Uncharacterized protein (HEATR3) in Gallus gallus

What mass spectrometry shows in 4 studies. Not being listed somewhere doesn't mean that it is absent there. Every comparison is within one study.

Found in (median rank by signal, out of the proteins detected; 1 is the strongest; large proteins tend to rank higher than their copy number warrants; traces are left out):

• midbrain — #2000 of 5800 (1 study)
• DT40 cells — #2300 of 5100 (2 studies, 1300 to 3400)
• chondrogenic micromass culture — #3700 of 5900 (1 study)

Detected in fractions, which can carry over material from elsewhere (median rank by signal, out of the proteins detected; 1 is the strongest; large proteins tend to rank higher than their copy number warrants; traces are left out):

• DT40 cells, chromatin — #1200 of 4200 (1 study)

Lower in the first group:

• day 15 vs day 1 of chondrogenic culture — chondrogenic micromass cultures from chicken embryonic limb bud chondroprogenitor cells — 2.2x (n=3)
• day 6 vs day 1 of chondrogenic culture — chondrogenic micromass cultures from chicken embryonic limb bud chondroprogenitor cells — 1.7x (n=3)